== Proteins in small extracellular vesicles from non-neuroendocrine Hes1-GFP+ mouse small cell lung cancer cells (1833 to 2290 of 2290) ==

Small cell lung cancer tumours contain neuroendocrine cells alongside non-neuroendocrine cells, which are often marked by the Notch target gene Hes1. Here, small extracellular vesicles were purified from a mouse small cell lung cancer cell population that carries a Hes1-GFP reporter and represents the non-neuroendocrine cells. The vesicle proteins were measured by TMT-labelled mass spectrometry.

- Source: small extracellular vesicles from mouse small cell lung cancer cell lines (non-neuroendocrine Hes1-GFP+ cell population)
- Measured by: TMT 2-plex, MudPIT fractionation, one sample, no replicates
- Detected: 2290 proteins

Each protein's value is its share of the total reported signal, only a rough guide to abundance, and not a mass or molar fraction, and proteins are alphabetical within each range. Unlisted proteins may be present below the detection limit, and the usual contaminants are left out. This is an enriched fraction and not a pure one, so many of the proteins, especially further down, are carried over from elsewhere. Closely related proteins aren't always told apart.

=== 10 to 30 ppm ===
Gene	Annotated in
Aar2	
Abcf3	
Acaa2	mitochondrion
Acap2	endosome membrane and cell membrane
Acin1	nucleus and nucleoplasm
Acox1	peroxisome
Acp1	cytoplasm
Acvr1	membrane
Add3	cytoplasm and cytoskeleton
Adrm1	cytoplasm and nucleus
Akap8	nucleus and nucleolus
Alpl	cell membrane and extracellular vesicle membrane
Ammecr1	nucleus
Anapc7	cytoplasm and cytoskeleton
Ap3b1	cytoplasmic vesicle and clathrin-coated vesicle membrane
Apaf1	cytoplasm
Arhgap17	membrane and cytoplasm
Arhgap35	cytoplasm and cytoskeleton
Ascc3	nucleus and cytoplasm
Atf6b	endoplasmic reticulum and nucleus
Atg16l1	cytoplasm and preautophagosomal structure membrane
Atm	nucleus and cytoplasmic vesicle
Atp5f1d	mitochondrion
Atp6v1f	cytoplasmic vesicle and secretory vesicle
Atp9a	early endosome membrane and recycling endosome membrane
Atr	nucleus and chromosome
Bag3	nucleus and cytoplasm
Baiap2	cytoplasm and membrane
Baz1b	nucleus
Brd3	nucleus and chromosome
Bud31	nucleus
C2cd5	cytoplasmic vesicle membrane and cytoplasm
Cachd1	membrane
Cadps	synapse and cytoplasmic vesicle
Camsap3	cytoplasm and cytoskeleton
Capn7	nucleus
Ccdc22	endosome and cytoplasm
Ccn2	secreted and extracellular space
Cd34	membrane
Cdk7	nucleus and cytoplasm
Cdk9	nucleus and cytoplasm
Cgn	cell junction and tight junction
Chd1	nucleus and cytoplasm
Chd7	nucleus
Chek1	nucleus and chromosome
Chmp2a	late endosome membrane and cytoplasm
Chmp5	cytoplasm and cytosol
Chp1	nucleus and cytoplasm
Ckb	cytoplasm and cytosol
Cldnd1	cell junction and tight junction
Cmtr1	nucleus
Cndp2	cytoplasm
Cnot10	cytoplasm and nucleus
Cnot3	nucleus and cytoplasm
Cnot7	nucleus and cytoplasm
Cntn1	cell membrane
Cog1	Golgi
Cog4	cytoplasm and cytosol
Colgalt1	endoplasmic reticulum
Commd2	cytoplasm
Coro1a	cytoplasm and cytoskeleton
Cpsf3	nucleus
Csk	cytoplasm and cell membrane
Ctnnbl1	nucleus
Cwc22	nucleus
Cxcr4	cell membrane and cell junction
Dcaf5	
Dcaf7	cytoplasm and nucleus
Dcaf8	nucleus and cytoplasm
Dchs1	cell membrane
Dck	nucleus
Ddx20	cytoplasm and nucleus
Ddx42	cytoplasm and nucleus
Dlat	mitochondrion
Dmd	cell membrane and sarcolemma
Dmxl1	
Dmxl2	cytoplasmic vesicle and secretory vesicle
Dnaaf5	cytoplasm and cytoplasmic granule
Dnajc3	endoplasmic reticulum
Dop1b	early endosome membrane and Golgi
Dus3l	
Eed	nucleus and chromosome
Eef1a2	endoplasmic reticulum
Efnb1	cell membrane and membrane raft
Eif4e2	cytoplasm and p-body
Elmo1	cytoplasm and cell membrane
Emc8	endoplasmic reticulum
Enah	cytoplasm and cytoskeleton
Epb41l5	cytoplasm and cell junction
Erap1	endoplasmic reticulum
Erbin	cell junction and hemidesmosome
Exoc6b	
Exosc3	cytoplasm and nucleus
FAM120A	cytoplasm and cell membrane
Fbxo3	nucleus
Fbxw8	cytoplasm and perinuclear region
Fem1b	cytoplasm and nucleus
Fkbp9	endoplasmic reticulum
Flrt3	cell membrane and presynaptic cell membrane
Fntb	
Fry	cytoplasm and cytoskeleton
Fsd1l	
Fuca1	lysosome
Fut8	Golgi
Gadd45gip1	mitochondrion and nucleus
Galk1	
Galnt10	Golgi
Gatad2b	nucleus and chromosome
Gcat	mitochondrion and nucleus
Gdap1l1	
Get4	cytoplasm and cytosol
Gfm1	mitochondrion
Gfus	
Gigyf2	
Golga7	Golgi
Gpm6b	membrane and cell membrane
Gprasp1	cytoplasm
Gprin1	cell membrane and cell projection
Gtf3c1	nucleus
Gtf3c5	nucleus
Gys1	
Haus1	cytoplasm and cytoskeleton
Haus7	cytoplasm and cytoskeleton
Hcfc1	nucleus and cytoplasm
Hectd3	cytoplasm and perinuclear region
Hmgn2	nucleus and cytoplasm
Hsd17b4	peroxisome
Hspa2	cytoplasm and cytoskeleton
Hspe1	mitochondrion
Idh3a	mitochondrion
Idh3g	mitochondrion
Ift80	cytoplasm and cytoskeleton
Igbp1	cytoplasm
Ilk	cell junction and focal adhesion
Ilkap	cytoplasm
Immt	mitochondrion
Impa2	cytoplasm
Ina	
Ints10	nucleus
Ints3	nucleus and cytoplasm
Ints6	nucleus and chromosome
Ints8	nucleus and chromosome
Ipo8	cytoplasm and nucleus
Itga2	membrane
Ivns1abp	cytoplasm and cytoskeleton
Jade3	
Jmy	nucleus and cytoplasmic vesicle
Kctd3	cell membrane
Khdrbs3	nucleus
Kiaa1549	membrane and cell projection
Kif21a	cytoplasm and cytoskeleton
Kpna4	cytoplasm and nucleus
L1cam	cell membrane and cell projection
Lancl1	cytoplasm and cell membrane
Lancl2	nucleus and cytoplasm
Large2	Golgi
Las1l	nucleus and nucleolus
Lig3	nucleus
Lman1	endoplasmic reticulum and Golgi
Loxl3	secreted and extracellular space
Lrp2	apical cell membrane and endosome lumen
Lrrc57	membrane
Lsg1	cytoplasm and endoplasmic reticulum
Lsm7	nucleus
Lss	endoplasmic reticulum
Ltn1	cytoplasm and cytosol
Map1s	nucleus and cytoplasm
Map3k4	cytoplasm and perinuclear region
Map3k5	cytoplasm and endoplasmic reticulum
Mapk7	cytoplasm and nucleus
Mcam	membrane
Mccc1	mitochondrion
Med12	nucleus
Med24	nucleus
Med4	nucleus
Mfap1b	nucleus
Minpp1	endoplasmic reticulum and secreted
Mms19	nucleus and cytoplasm
Mob2	nucleus and cytoplasm
Morc2a	nucleus and cytoplasm
Mre11	nucleus and chromosome
Mrpl15	mitochondrion
Mrpl39	mitochondrion
Msto1	mitochondrion and cytoplasm
Mtmr1	cell membrane and cytoplasm
Mvb12a	cytoplasm and cytoskeleton
Ncam2	cell membrane
Ndc80	nucleus and chromosome
Ndfip2	endosome membrane and Golgi
Nefl	cell projection and axon
Nek9	cytoplasm and nucleus
Nelfcd	nucleus
Nf1	nucleus and nucleolus
Nisch	cell membrane and cytoplasm
Nop16	nucleus and nucleolus
Npdc1	membrane
Nptxr	membrane
Nras	cell membrane and Golgi
Nrxn1	presynaptic cell membrane
Nub1	nucleus
Nup43	chromosome and centromere
Nup62	nucleus and nuclear pore complex
Olfm1	secreted and synapse
Olfm2	secreted and synapse
Otud4	cytoplasm and nucleus
Pak4	cytoplasm
Pcid2	cytoplasm and nucleus
Pcyt1a	cytoplasm and cytosol
Pdap1	
Pdxdc1	
Pdxk	cytoplasm and cytosol
Pef1	cytoplasm and endoplasmic reticulum
Pgm2l1	cytoplasm and cytosol
Pik3ca	
Pik3r4	late endosome and cytoplasmic vesicle
Pkp4	cell junction and desmosome
Pmpcb	mitochondrion
Pmvk	cytoplasm and cytosol
Pole	nucleus
Polr3c	nucleus
Ppp1r12a	cytoplasm and cytoskeleton
Ppp2r5e	cytoplasm
Prkar2b	cytoplasm and cell membrane
Prkdc	nucleus and nucleolus
Prpf3	nucleus
Prpf38a	nucleus
Prps1	
Prrc2c	cytoplasm and stress granule
Psmd4	
Psme3ip1	nucleus
Ptpn2	endoplasmic reticulum and nucleus
Pus1	nucleus and cytoplasm
Q5EBG8	
Rab3a	cytoplasm and cytosol
Rad50	nucleus and chromosome
Ralgapa1	cytoplasm and nucleus
Ranbp10	cytoplasm and nucleus
Rap1gap	Golgi
Rbbp5	nucleus
Rela	nucleus and cytoplasm
Ret	cell membrane and endosome membrane
Rfc1	nucleus
Rhog	cell membrane
Riox2	nucleus and nucleolus
Rpf2	nucleus and nucleolus
Safb2	cytoplasm and nucleus
Sarm1	cytoplasm and cell projection
Scamp3	membrane
Septin3	cytoplasm and cytoskeleton
Slc30a1	cell membrane and basolateral cell membrane
Slc39a6	cell membrane and cell projection
Slc4a7	basolateral cell membrane and apical cell membrane
Sms	
Snap23	cell membrane and synapse
Snrpc	nucleus
Sort1	Golgi and endosome membrane
Sos1	
Spag9	cytoplasm and perinuclear region
Spats2	cytoplasm
Ssbp3	nucleus
St3gal1	Golgi and secreted
St8sia3	Golgi
Stam	cytoplasm and early endosome membrane
Stat3	cytoplasm and nucleus
Stat5b	cytoplasm and nucleus
Stk25	cytoplasm and Golgi
Strip1	cytoplasm
Stub1	cytoplasm and nucleus
Stx16	Golgi
Suds3	nucleus
Swap70	cytoplasm and cell membrane
Syn1	synapse and Golgi
Taf5l	nucleus
Tanc2	cell projection and dendritic spine
Taok3	cytoplasm and cell membrane
Tbc1d10b	cytoplasm
Tbc1d15	cytoplasm
Tbl1x	nucleus
Thoc3	nucleus
Tmed10	endoplasmic reticulum and Golgi
Tmem59	late endosome membrane and lysosome
Toe1	nucleus and nucleolus
Tom1l2	
Tpst1	Golgi
Traf6	cytoplasm and cell cortex
Trappc10	Golgi
Trappc13	
Trappc5	Golgi and endoplasmic reticulum
Trim47	cytoplasm and nucleus
Trip13	
Trmt1	mitochondrion and nucleus
Trrap	nucleus
Tsc2	lysosome and cytoplasm
Tsen34	nucleus and nucleolus
Tspan7	membrane
Ttc5	nucleus and cytoplasm
Tubb4a	cytoplasm and cytoskeleton
Tufm	mitochondrion
U2af1	nucleus
Uba6	
Uckl1	cytoplasm and nucleus
Urod	cytoplasm and cytosol
Usp19	endoplasmic reticulum
Usp28	nucleus and nucleoplasm
Utp18	nucleus and nucleolus
Utp4	nucleus and nucleolus
Virma	nucleus and nucleoplasm
Vps41	endosome membrane and late endosome membrane
Vps50	recycling endosome and membrane
Vwa1	secreted and extracellular space
Wasf1	cytoplasm and cytoskeleton
Wdr33	nucleus
Wdr37	cytoplasm and nucleus
Xpo6	nucleus and cytoplasm
Zfr	nucleus and cytoplasm
Znf326	nucleus
Zwilch	chromosome and centromere

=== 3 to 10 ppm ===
Gene name	Annotated in
Akap9	Golgi and cytoplasm
Ambra1	endoplasmic reticulum and cytoplasm
Arrb2	cytoplasm and nucleus
Atg2b	preautophagosomal structure membrane and lipid droplet
Atp6ap2	endoplasmic reticulum and lysosome
Aven	endomembrane system
Bcap31	endoplasmic reticulum
Bckdha	mitochondrion
Bckdhb	mitochondrion
Bmpr2	cell membrane
Brcc3	nucleus and cytoplasm
Camk2b	cytoplasm and cytoskeleton
Carnmt1	cytoplasm and cytosol
Cdkn2a	nucleus and nucleolus
Cdkn2aip	nucleus and nucleoplasm
Chn2	membrane
Ckmt1	mitochondrion
Cmpk1	nucleus and cytoplasm
Cnn3	
Crat	endoplasmic reticulum and peroxisome
Csnk2a2	nucleus and cytoplasm
Ctc1	nucleus and chromosome
Daam1	cytoplasm and cytoskeleton
Dmap1	nucleus and cytoplasm
Dnajc2	nucleus and cytoplasm
Dock3	cytoplasm
Dop1a	Golgi
Eif4g3	
Erc1	cytoplasm and cytoskeleton
Ercc6l	chromosome and centromere
Etfa	mitochondrion
Exoc6	cytoplasm and perinuclear region
Exoc8	cytoplasm and perinuclear region
Fn3krp	
Fsd1	cytoplasm and cytoskeleton
Grwd1	nucleus and nucleolus
Hagh	mitochondrion and cytoplasm
Haus5	cytoplasm and cytoskeleton
Hdac6	cytoplasm and cytoskeleton
Heatr3	
Ints4	nucleus and cytoplasm
Llgl2	cytoplasm
Lrch3	cytoplasm
Lrp5	membrane and endoplasmic reticulum
Lrpprc	mitochondrion and nucleus
Ltv1	
Map2k3	
Map2k4	cytoplasm and nucleus
Map7d1	cytoplasm and cytoskeleton
Mapk8ip3	cytoplasm and Golgi
Mgat5	Golgi and perikaryon
Mocs3	cytoplasm and cytosol
Mrps26	mitochondrion
Mtfr1l	mitochondrion
Myo1e	cytoplasm and cell junction
Myo6	Golgi and nucleus
Nbea	membrane and endomembrane system
Ncaph2	nucleus
Nol11	nucleus and nucleolus
Nsmce3	cytoplasm and nucleus
Nup133	nucleus and nuclear pore complex
Nvl	nucleus and nucleolus
Ocln	cell membrane and cell junction
Palm	cell membrane and cell projection
Parg	nucleus
Paxbp1	nucleus
Pik3c3	midbody and late endosome
Pip4k2c	endoplasmic reticulum and cytoplasm
Pmm1	cytoplasm
Pole2	nucleus
Polr3f	nucleus
Ppme1	
Ppp1r21	early endosome
Prpf38b	nucleus
Ptk2	cell junction and focal adhesion
Rab27b	membrane and late endosome
Rab3c	cell membrane
Rab3gap2	cytoplasm and endoplasmic reticulum
Racgap1	nucleus and cytoplasm
Ralbp1	cell membrane and cytoplasm
Rapgef2	cytoplasm and perinuclear region
Rbmxl1	nucleus
Rcbtb2	cytoplasmic vesicle and secretory vesicle
Recql	nucleus
Reep6	endoplasmic reticulum and cytoplasmic vesicle
Relch	recycling endosome and Golgi
Rfc5	nucleus
Rfx3	nucleus
Rnf213	cytoplasm and cytosol
Rnps1	nucleus and cytoplasm
Rpap3	
Rpl22l1	
Rprd1b	nucleus
RtcA	nucleus and nucleoplasm
Sbno1	nucleus
Serinc3	cell membrane and Golgi
Serpini1	secreted and cytoplasmic vesicle
Setd1a	nucleus and chromosome
Sh3bp4	membrane and clathrin-coated pit
Shoc2	cytoplasm and nucleus
Slfn9	cytoplasm
Slit1	secreted
Smg8	
Sult2b1	cytoplasm and cytosol
Taf6l	nucleus
Telo2	cytoplasm and membrane
Thumpd3	cytoplasm
Timeless	nucleus and chromosome
Timm13	mitochondrion
Trip12	nucleus and nucleoplasm
Tsc1	lysosome and cytoplasm
Ube2e1	nucleus
Usp11	nucleus and cytoplasm
Usp12	nucleus and cytoplasm
Vamp7	cytoplasmic vesicle and secretory vesicle membrane
Vat1l	
Wdr7	
Zswim8	cytoplasm and cytosol

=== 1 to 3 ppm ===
Gene name	Annotated in
Arih2	nucleus and cytoplasm
Atp11c	cell membrane and endoplasmic reticulum
Fbxo2	cytoplasm and microsome membrane
Guk1	photoreceptor inner segment and cytoplasm
Iars2	mitochondrion
Ints2	nucleus and cytoplasm
Med10	nucleus
Nol9	nucleus and nucleolus
Nop9	
Pan2	cytoplasm and p-body
Phkb	cell membrane
Ptgr1	cytoplasm
Ptprn2	cytoplasmic vesicle and secretory vesicle membrane
Ror2	cell membrane
Surf6	nucleus and nucleoplasm
Wdr81	early endosome membrane and late endosome membrane

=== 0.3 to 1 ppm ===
Symbol	Annotated in
Dicer1	cytoplasm
Ecd	cytoplasm and nucleus
Gsdma	cytoplasm and perinuclear region
Hmgcl	mitochondrion and peroxisome
Ints15	nucleus and chromosome
Pacs1	Golgi
Ppp4r3b	cytoplasm and cytoskeleton